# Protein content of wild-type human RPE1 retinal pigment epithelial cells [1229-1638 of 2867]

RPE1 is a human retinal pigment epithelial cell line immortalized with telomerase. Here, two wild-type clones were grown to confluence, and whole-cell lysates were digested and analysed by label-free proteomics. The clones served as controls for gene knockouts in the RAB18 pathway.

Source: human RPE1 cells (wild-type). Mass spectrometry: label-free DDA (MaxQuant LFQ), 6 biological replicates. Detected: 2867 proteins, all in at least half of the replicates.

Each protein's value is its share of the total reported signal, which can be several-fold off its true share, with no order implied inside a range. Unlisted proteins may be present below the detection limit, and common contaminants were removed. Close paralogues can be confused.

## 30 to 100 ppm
- Putative protein-lysine deacylase ABHD14B (ABHD14B)
- 3-ketoacyl-CoA thiolase, peroxisomal (ACAA1)
- Medium-chain specific acyl-CoA dehydrogenase, mitochondrial (ACADM)
- Short/branched chain specific acyl-CoA dehydrogenase, mitochondrial (ACADSB)
- Low molecular weight phosphotyrosine protein phosphatase (ACP1)
- Long-chain-fatty-acid--CoA ligase 4 (ACSL4)
- Actin, cytoplasmic 2 (ACTG1)
- A-kinase anchor protein 12 (AKAP12)
- AMP deaminase 2 (AMPD2)
- AP-2 complex subunit alpha-2 (AP2A2)
- Adipocyte plasma membrane-associated protein (APMAP)
- ADP-ribosylation factor GTPase-activating protein 2 (ARFGAP2)
- Rho GTPase-activating protein 1 (ARHGAP1)
- Rho guanine nucleotide exchange factor 1 (ARHGEF1)
- Rho guanine nucleotide exchange factor 12 (ARHGEF12)
- Asparagine synthetase [glutamine-hydrolyzing] (ASNS)
- Atlastin-3 (ATL3)
- Endoplasmic reticulum transmembrane helix translocase (ATP13A1)
- Sodium/potassium-transporting ATPase subunit beta-3 (ATP1B3)
- V-type proton ATPase subunit G 1 (ATP6V1G1)
- Ataxin-2-like protein (ATXN2L)
- Large proline-rich protein BAG6 (BAG6)
- Branched-chain-amino-acid aminotransferase, cytosolic (BCAT1)
- Flavin reductase (NADPH) (BLVRB)
- 3'(2'),5'-bisphosphate nucleotidase 1 (BPNT1)
- Ribosome biogenesis protein BRX1 homolog (BRIX1)
- Ester hydrolase C11orf54 (C11orf54)
- Complement component 1 Q subcomponent-binding protein, mitochondrial (C1QBP)
- Core-binding factor subunit beta (CBFB)
- Chromobox protein homolog 5 (CBX5)
- Cell division cycle and apoptosis regulator protein 1 (CCAR1)
- CD2-associated protein (CD2AP)
- Serine/threonine-protein kinase MRCK beta (CDC42BPB)
- Cyclin-dependent kinase 1 (CDK1)
- Protein CDV3 homolog (CDV3)
- Centromere protein F (CENPF)
- Centrosomal protein of 131 kDa (CEP131)
- Charged multivesicular body protein 1a (CHMP1A)
- Charged multivesicular body protein 2a (CHMP2A)
- Clathrin light chain B (CLTB)
- Bifunctional coenzyme A synthase (COASY)
- Crk-like protein (CRKL)
- Cartilage-associated protein (CRTAP)
- Cleavage stimulation factor subunit 2 (CSTF2)
- Cytochrome b5 type B (CYB5B)
- Death-associated protein 1 (DAP)
- m7GpppX diphosphatase (DCPS)
- Deoxycytidylate deaminase (DCTD)
- Dynactin subunit 3 (DCTN3)
- ATP-dependent RNA helicase DDX50 (DDX50)
- ATP-dependent RNA helicase DHX29 (DHX29)
- ATP-dependent RNA helicase DHX30 (DHX30)
- Disks large homolog 1 (DLG1)
- DnaJ homolog subfamily A member 2 (DNAJA2)
- DnaJ homolog subfamily C member 10 (DNAJC10)
- DnaJ homolog subfamily C member 7 (DNAJC7)
- DnaJ homolog subfamily C member 9 (DNAJC9)
- Dihydropyrimidine dehydrogenase [NADP(+)] (DPYD)
- Dystonin (DST)
- Dual specificity protein phosphatase 3 (DUSP3)
- Delta(3,5)-Delta(2,4)-dienoyl-CoA isomerase, mitochondrial (ECH1)
- Proteasome adapter and scaffold protein ECM29 (ECPAS)
- Enhancer of mRNA-decapping protein 4 (EDC4)
- Eukaryotic translation initiation factor 1 (EIF1)
- Eukaryotic translation initiation factor 1A, X-chromosomal (EIF1AX/EIF1AY)
- Interferon-induced, double-stranded RNA-activated protein kinase (EIF2AK2)
- Eukaryotic translation initiation factor 3 subunit J (EIF3J)
- Eukaryotic initiation factor 4A-II (EIF4A2)
- Erlin-1 (ERLIN1)
- Exocyst complex component 8 (EXOC8)
- Constitutive coactivator of PPAR-gamma-like protein 1 (FAM120A)
- Protein FAM50A (FAM50A)
- Fibroblast growth factor 2 (FGF2)
- Mitochondrial fission 1 protein (FIS1)
- Alpha-(1,6)-fucosyltransferase (FUT8)
- UDP-glucose 4-epimerase (GALE)
- GDP-L-fucose synthase (GFUS)
- Mannose-1-phosphate guanylyltransferase catalytic subunit beta (GMPPB)
- Guanine nucleotide-binding protein-like 3 (GNL3)
- Golgin subfamily A member 3 (GOLGA3)
- Golgin subfamily B member 1 (GOLGB1)
- EKC/KEOPS complex subunit GON7 (GON7)
- COP9 signalosome complex subunit 1 (GPS1)
- Growth factor receptor-bound protein 2 (GRB2)
- GrpE protein homolog 1, mitochondrial (GRPEL1)
- G-rich sequence factor 1 (GRSF1)
- General transcription factor IIF subunit 2 (GTF2F2)
- Hydroxyacylglutathione hydrolase, mitochondrial (HAGH)
- Histone deacetylase 1 (HDAC1/HDAC2)
- Hepatoma-derived growth factor-related protein 2 (HDGFL2)
- Probable E3 ubiquitin-protein ligase HERC4 (HERC4)
- Hexokinase-2 (HK2)
- Homer protein homolog 3 (HOMER3)
- Gamma-interferon-inducible protein 16 (IFI16)
- Inverted formin-2 (INF2)
- Importin-7 (IPO7)
- Immunity-related GTPase family Q protein (IRGQ)
- Isochorismatase domain-containing protein 2 (ISOC2)
- Importin subunit alpha-4 (KPNA3)
- Laminin subunit gamma-1 (LAMC1)
- Leucine--tRNA ligase, mitochondrial (LARS2)
- Mitochondrial proton/calcium exchanger protein (LETM1)
- Leucine-rich repeat flightless-interacting protein 1 (LRRFIP1)
- Leucine zipper protein 1 (LUZP1)
- RRM domain-containing protein (M0QYT0)
- Melanoma-associated antigen D2 (MAGED2)
- Protein mago nashi homolog (MAGOH)
- Microtubule-associated protein 1A (MAP1A)
- Methylcrotonoyl-CoA carboxylase beta chain, mitochondrial (MCCC2)
- NAD-dependent malic enzyme, mitochondrial (ME2)
- Protein MEMO1 (MEMO1)
- Matrix metalloproteinase-14 (MMP14)
- Large ribosomal subunit protein uL13m (MRPL13)
- Large ribosomal subunit protein bL19m (MRPL19)
- Large ribosomal subunit protein mL37 (MRPL37)
- Small ribosomal subunit protein mS23 (MRPS23)
- Small ribosomal subunit protein uS5m (MRPS5)
- DNA mismatch repair protein Msh6 (MSH6)
- 5-formyltetrahydrofolate cyclo-ligase (MTHFS)
- Condensin complex subunit 2 (NCAPH)
- NADH dehydrogenase [ubiquinone] 1 alpha subcomplex subunit 7 (NDUFA7)
- Na(+)/H(+) exchange regulatory cofactor NHE-RF2 (NHERF2)
- Protein NipSnap homolog 2 (NIPSNAP2)
- 28S rRNA (cytosine(4447)-C(5))-methyltransferase (NOP2)
- Nucleoplasmin-3 (NPM3)
- RNA cytosine C(5)-methyltransferase NSUN2 (NSUN2)
- 5'(3')-deoxyribonucleotidase, cytosolic type (NT5C)
- Nuclear pore complex protein Nup93 (NUP93)
- OCIA domain-containing protein 2 (OCIAD2)
- Serine/threonine-protein kinase OSR1 (OXSR1)
- Protein mono-ADP-ribosyltransferase PARP4 (PARP4)
- Protein PAXX (PAXX)
- Lymphokine-activated killer T-cell-originated protein kinase (PBK)
- Pre-B-cell leukemia transcription factor-interacting protein 1 (PBXIP1)
- Programmed cell death protein 10 (PDCD10)
- Platelet-derived growth factor receptor beta (PDGFRB)
- Protein pelota homolog (PELO)
- Xaa-Pro dipeptidase (PEPD)
- Peroxisomal membrane protein 11B (PEX11B)
- ATP-dependent 6-phosphofructokinase, muscle type (PFKM)
- Serine/threonine-protein phosphatase PGAM5, mitochondrial (PGAM5)
- Membrane-associated progesterone receptor component 2 (PGRMC2)
- PHD finger-like domain-containing protein 5A (PHF5A)
- 14 kDa phosphohistidine phosphatase (PHPT1)
- Phosphatidylinositol transfer protein beta isoform (PITPNB)
- Paraneoplastic antigen Ma2 (PNMA2)
- Pyridoxine-5'-phosphate oxidase (PNPO)
- Polymerase delta-interacting protein 3 (POLDIP3)
- DNA-directed RNA polymerase II subunit RPB1 (POLR2A)
- DNA-directed RNA polymerase II subunit RPB2 (POLR2B)
- Protein phosphatase methylesterase 1 (PPME1)
- RelA-associated inhibitor (PPP1R13L)
- Serine/threonine-protein phosphatase 2A catalytic subunit alpha isoform (PPP2CA/PPP2CB)
- Serine/threonine-protein phosphatase 2A 55 kDa regulatory subunit B alpha isoform (PPP2R2A/PPP2R2D/PPP2R2B)
- Protein phosphatase 3 catalytic subunit alpha (PPP3CA)
- Serine/threonine-protein phosphatase 5 (PPP5C)
- Serine/threonine-protein phosphatase 6 catalytic subunit (PPP6C)
- U4/U6 small nuclear ribonucleoprotein Prp31 (PRPF31)
- Pre-mRNA-processing factor 6 (PRPF6)
- Peripherin (PRPH)
- Protein PRRC2C (PRRC2C)
- Peroxiredoxin-like 2A (PRXL2A)
- Prothymosin alpha (PTMA)
- Pyrroline-5-carboxylate reductase 3 (PYCR3)
- Sulfhydryl oxidase 1 (QSOX1)
- Ras-related protein Rab-1A (RAB1A)
- Ras-related protein Rab-1B (RAB1B)
- DNA repair protein RAD50 (RAD50)
- mRNA export factor RAE1 (RAE1)
- Rap1 GTPase-GDP dissociation stimulator 1 (RAP1GDS1)
- Splicing factor 45 (RBM17)
- RNA-binding protein 25 (RBM25)
- Rabenosyn-5 (RBSN)
- Reticulocalbin-1 (RCN1)
- Replication factor C subunit 4 (RFC4)
- Aminopeptidase B (RNPEP)
- RNA-binding protein with serine-rich domain 1 (RNPS1)
- Replication protein A 32 kDa subunit (RPA2)
- Replication protein A 14 kDa subunit (RPA3)
- Ribulose-phosphate 3-epimerase (RPE)
- Ribosome production factor 2 homolog (RPF2)
- Ribosome biogenesis regulatory protein homolog (RRS1)
- Ras suppressor protein 1 (RSU1)
- Histone deacetylase complex subunit SAP18 (SAP18)
- Saccharopine dehydrogenase-like oxidoreductase (SCCPDH)
- Stromal cell-derived factor 2 (SDF2)
- Nucleoporin SEH1 (SEH1L)
- Septin-10 (SEPTIN10)
- Splicing factor 3A subunit 2 (SF3A2)
- Adapter SH3BGRL (SH3BGRL)
- Endophilin-B2 (SH3GLB2)
- S-phase kinase-associated protein 1 (SKP1)
- Kanadaptin (SLC4A1AP)
- SWI/SNF complex subunit SMARCC2 (SMARCC2)
- Structural maintenance of chromosomes flexible hinge domain-containing protein 1 (SMCHD1)
- U2 small nuclear ribonucleoprotein B'' (SNRPB2)
- Small nuclear ribonucleoprotein G (SNRPG/SNRPGP15)
- Sorting nexin-1 (SNX1)
- Sorting nexin-5 (SNX5)
- C-Jun-amino-terminal kinase-interacting protein 4 (SPAG9)
- Spartin (SPART)
- Sequestosome-1 (SQSTM1)
- Signal recognition particle subunit SRP72 (SRP72)
- Serine/arginine-rich splicing factor 11 (SRSF11)
- Serine/threonine-protein kinase 24 (STK24)
- Syntaxin-4 (STX4)
- Syntaxin-7 (STX7)
- Syntaxin-binding protein 1 (STXBP1)
- Succinate--CoA ligase [GDP-forming] subunit beta, mitochondrial (SUCLG2)
- Small ubiquitin-related modifier 1 (SUMO1)
- Transducin beta-like protein 2 (TBL2)
- Transcription factor A, mitochondrial (TFAM)
- Transferrin receptor protein 1 (TFRC)
- Transforming growth factor beta-1-induced transcript 1 protein (TGFB1I1)
- Transmembrane emp24 domain-containing protein 9 (TMED9)
- Transmembrane protein 43 (TMEM43)
- Mitochondrial import receptor subunit TOM6 homolog (TOMM6)
- Translin-associated protein X (TSNAX)
- Tubulin--tyrosine ligase-like protein 12 (TTLL12)
- Tubulin alpha-1C chain (TUBA1C)
- Tubulin gamma-1 chain (TUBG1/TUBG2)
- Splicing factor U2AF 35 kDa subunit (U2AF1/U2AF1L4)
- Ubiquitin-ribosomal protein eL40 fusion protein (UBA52)
- Ubiquitin-conjugating enzyme E2 K (UBE2K)
- Nucleolar transcription factor 1 (UBTF)
- UBX domain-containing protein 1 (UBXN1)
- UBX domain-containing protein 4 (UBXN4)
- Cytochrome b-c1 complex subunit 8 (UQCRQ)
- Ubiquitin carboxyl-terminal hydrolase 10 (USP10)
- Ubiquitin carboxyl-terminal hydrolase 7 (USP7)
- Vesicle-associated membrane protein 3 (VAMP3)
- Vacuolar protein sorting-associated protein 28 homolog (VPS28)
- WD repeat-containing protein 82 (WDR82)
- Tyrosine-protein kinase Yes (YES1)
- Zinc finger CCCH-type antiviral protein 1 (ZC3HAV1)

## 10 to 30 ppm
- Alpha-aminoadipic semialdehyde synthase, mitochondrial (AASS)
- 3-ketoacyl-CoA thiolase, mitochondrial (ACAA2)
- Acetyl-CoA carboxylase 1 (ACACA)
- Actin-like protein 6A (ACTL6A)
- Acireductone dioxygenase (ADI1)
- Mitochondrial inner membrane m-AAA protease component AFG3L2 (AFG3L2)
- S-adenosylhomocysteine hydrolase-like protein 1 (AHCYL1/AHCYL2)
- Proline-rich AKT1 substrate 1 (AKT1S1)
- AP-3 complex subunit sigma-1 (AP3S1)
- ADP-ribosylation factor 4 (ARF4)
- Armadillo repeat-containing protein 1 (ARMC1)
- Probable bifunctional dTTP/UTP pyrophosphatase/methyltransferase protein (ASMTL)
- Putative Polycomb group protein ASXL2 (ASXL2)
- ATPase inhibitor, mitochondrial (ATP5IF1)
- ATP synthase peripheral stalk subunit F6, mitochondrial (ATP5PF)
- BAG family molecular chaperone regulator 2 (BAG2)
- Brain acid soluble protein 1 (BASP1)
- Apoptosis regulator BAX (BAX)
- Tyrosine-protein kinase BAZ1B (BAZ1B)
- Ribosome biogenesis protein BOP1 (BOP1)
- Calcium-regulated heat-stable protein 1 (CARHSP1)
- Caspase-3 (CASP3)
- Calpastatin (CAST)
- Copper chaperone for superoxide dismutase (CCS)
- Cyclin-dependent kinase inhibitor 2A (CDKN2A)
- Charged multivesicular body protein 1b (CHMP1B)
- CAP-Gly domain-containing linker protein 1 (CLIP1)
- Protein canopy homolog 3 (CNPY3)
- COMM domain-containing protein 1 (COMMD1)
- C-terminal-binding protein 2 (CTBP2)
- Cullin-3 (CUL3)
- Putative hydrolase DDAH2 (DDAH2)
- ATP-dependent RNA helicase DDX18 (DDX18)
- Probable ATP-dependent RNA helicase DDX6 (DDX6)
- Diablo IAP-binding mitochondrial protein (DIABLO)
- Exosome complex exonuclease RRP44 (DIS3)
- DnaJ homolog subfamily A member 1 (DNAJA1)
- Aspartyl aminopeptidase (DNPEP)
- Dedicator of cytokinesis protein 7 (DOCK7)
- Dipeptidyl peptidase 9 (DPP9)
- Epidermal growth factor receptor (EGFR)
- EH domain-containing protein 3 (EHD3)
- EH domain-containing protein 4 (EHD4)
- Eukaryotic translation initiation factor 5B (EIF5B)
- Protein enabled homolog (ENAH)
- Epoxide hydrolase 1 (EPHX1)
- ERO1-like protein alpha (ERO1A)
- Oxaloacetate tautomerase FAHD2A, mitochondrial (FAHD2A/FAHD2B)
- Protein FAM136A (FAM136A)
- Filamin-binding LIM protein 1 (FBLIM1)
- Farnesyl pyrophosphate synthase (FDPS)
- Ferrochelatase, mitochondrial (FECH)
- Peptidyl-prolyl cis-trans isomerase FKBP9 (FKBP9)
- Fibronectin type III domain-containing protein 3B (FNDC3B)
- Polypeptide N-acetylgalactosaminyltransferase 10 (GALNT10)
- H/ACA ribonucleoprotein complex subunit 1 (GAR1)
- Lysosomal acid glucosylceramidase (GBA1)
- Glutaryl-CoA dehydrogenase, mitochondrial (GCDH)
- Glutamate--cysteine ligase regulatory subunit (GCLM)
- Gamma-glutamylcyclotransferase (GGCT)
- Glutaminase kidney isoform, mitochondrial (GLS)
- Guanine nucleotide-binding protein G(s) subunit alpha isoforms XLas (GNAS)
- Golgin subfamily A member 2 (GOLGA2)
- Glutathione S-transferase kappa 1 (GSTK1)
- Histone acetyltransferase type B catalytic subunit (HAT1)
- Haloacid dehalogenase-like hydrolase domain-containing protein 2 (HDHD2)
- HLA class I histocompatibility antigen, A alpha chain (HLA-A)
- Heat shock 70 kDa protein 4L (HSPA4L)
- Serine protease HTRA2, mitochondrial (HTRA2)
- NF-kappa-B essential modulator (IKBKG)
- Probable E3 ubiquitin-protein ligase IRF2BPL (IRF2BPL)
- Integrin alpha-7 (ITGA7)
- Kinesin-like protein KIF2A (KIF2A)
- GTPase KRas (KRAS)
- Ragulator complex protein LAMTOR1 (LAMTOR1)
- LIM and senescent cell antigen-like-containing domain protein 1 (LIMS1/LIMS2)
- Lysyl oxidase homolog 2 (LOXL2)
- Lysophosphatidylcholine acyltransferase 2 (LPCAT2)
- Luc7-like protein 3 (LUC7L3)
- Acyl-protein thioesterase 1 (LYPLA1)
- Mitogen-activated protein kinase kinase kinase kinase 5 (MAP4K5)
- Misshapen-like kinase 1 (MINK1)
- Multiple inositol polyphosphate phosphatase 1 (MINPP1)
- Proliferation marker protein Ki-67 (MKI67)
- Malectin (MLEC)
- DNA-3-methyladenine glycosylase (MPG)
- C-type mannose receptor 2 (MRC2)
- Large ribosomal subunit protein uL23m (MRPL23)
- Large ribosomal subunit protein mL38 (MRPL38)
- Large ribosomal subunit protein uL4m (MRPL4)
- Large ribosomal subunit protein mL46 (MRPL46)
- Small ribosomal subunit protein bS1m (MRPS28)
- Small ribosomal subunit protein bS6m (MRPS6)
- Small ribosomal subunit protein uS9m (MRPS9)
- Monofunctional C1-tetrahydrofolate synthase, mitochondrial (MTHFD1L)
- Bifunctional methylenetetrahydrofolate dehydrogenase/cyclohydrolase, mitochondrial (MTHFD2)
- c-Myc-binding protein (MYCBP)
- Nuclear cap-binding protein subunit 1 (NCBP1)
- NADH dehydrogenase [ubiquinone] 1 alpha subcomplex subunit 6 (NDUFA6)
- NADH dehydrogenase [ubiquinone] 1 beta subcomplex subunit 1 (NDUFB1)
- Serine/threonine-protein kinase Nek7 (NEK7)
- NIF3-like protein 1 (NIF3L1)
- Glycylpeptide N-tetradecanoyltransferase 1 (NMT1)
- RNA-binding protein NOB1 (NOB1)
- Nucleolar protein 6 (NOL6)
- H/ACA ribonucleoprotein complex subunit 3 (NOP10)
- Nuclear receptor-binding protein (NRBP1)
- Nuclear ubiquitous casein and cyclin-dependent kinase substrate 1 (NUCKS1)
- Nuclear pore complex protein Nup107 (NUP107)
- Nuclear pore complex protein Nup214 (NUP214)
- Nuclear pore glycoprotein p62 (NUP62)
- PALM2-AKAP2 fusion protein (PALM2AKAP2)
- Pterin-4-alpha-carbinolamine dehydratase (PCBD1)
- Choline-phosphate cytidylyltransferase A (PCYT1A)
- 2',5'-phosphodiesterase 12 (PDE12)
- Sister chromatid cohesion protein PDS5 homolog A (PDS5A)
- Pyridoxal phosphate homeostasis protein (PLPBP)
- Plexin-B2 (PLXNB2)
- Mitochondrial-processing peptidase subunit beta (PMPCB)
- Pinin (PNN)
- Polyribonucleotide nucleotidyltransferase 1, mitochondrial (PNPT1)
- DNA-directed RNA polymerases I and III subunit RPAC1 (POLR1C)
- Liprin-beta-1 (PPFIBP1)
- PRA1 family protein 2 (PRAF2)
- Prolyl endopeptidase (PREP)
- Phosphatidylinositol 3,4,5-trisphosphate-dependent Rac exchanger 2 protein (PREX2)
- Proteasome subunit beta type-8 (PSMB8)
- 26S proteasome non-ATPase regulatory subunit 12 (PSMD12)
- 26S proteasome non-ATPase regulatory subunit 8 (PSMD8)
- Prostaglandin E synthase 2 (PTGES2)
- Focal adhesion kinase 1 (PTK2)
- Serine/threonine-protein phosphatase 2A activator (PTPA)
- Periodic tryptophan protein 1 homolog (PWP1)
- Dihydropteridine reductase (QDPR)
- Ras-related protein Rab-5B (RAB5B)
- Ran-binding protein 3 (RANBP3)
- Regulator of chromosome condensation (RCC1)
- Receptor expression-enhancing protein 5 (REEP5)
- Protein SEC13 homolog (SEC13)
- Protein transport protein Sec24C (SEC24C)
- Protein transport protein Sec61 subunit gamma (SEC61G)
- Selenide, water dikinase 1 (SEPHS1)
- Small EDRK-rich factor 2 (SERF2)
- SHC-transforming protein 1 (SHC1)
- Tricarboxylate transport protein, mitochondrial (SLC25A1)
- Mothers against decapentaplegic homolog 3 (SMAD3/SMAD9)
- SNW domain-containing protein 1 (SNW1)
- Sorbitol dehydrogenase (SORD)
- SPARC (SPARC)
- Signal peptidase complex subunit 3 (SPCS3)
- SRSF protein kinase 1 (SRPK1)
- Signal recognition particle receptor subunit beta (SRPRB)
- Double-stranded RNA-binding protein Staufen homolog 1 (STAU1)
- Stomatin-like protein 2, mitochondrial (STOML2)
- E3 ubiquitin-protein ligase CHIP (STUB1)
- Transcription elongation factor A protein-like 3 (TCEAL3/TCEAL5/TCEAL6)
- Thioredoxin-related transmembrane protein 1 (TMX1)
- Mitochondrial import receptor subunit TOM22 homolog (TOMM22)
- Mitochondrial import receptor subunit TOM7 homolog (TOMM7)
- Tripeptidyl-peptidase 2 (TPP2)
- E3 ubiquitin/ISG15 ligase TRIM25 (TRIM25)
- Cdc42-interacting protein 4 (TRIP10)
- Titin (TTN)
- Thymidylate synthase (TYMS)
- Ubiquitin-associated protein 2-like (UBAP2L)
- Ubiquitin carboxyl-terminal hydrolase isozyme L5 (UCHL5)
- Ubiquitin-fold modifier 1 (UFM1)
- Uridine 5'-monophosphate synthase (UMPS)
- Protein unc-45 homolog A (UNC45A)
- Cytochrome b-c1 complex subunit 6, mitochondrial (UQCRH)
- Vesicle-associated membrane protein-associated protein A (VAPA)
- Versican core protein (VCAN)
- WD repeat and FYVE domain-containing protein 1 (WDFY1)
- YTH domain-containing family protein 2 (YTHDF2)
- Zinc finger Ran-binding domain-containing protein 2 (ZRANB2)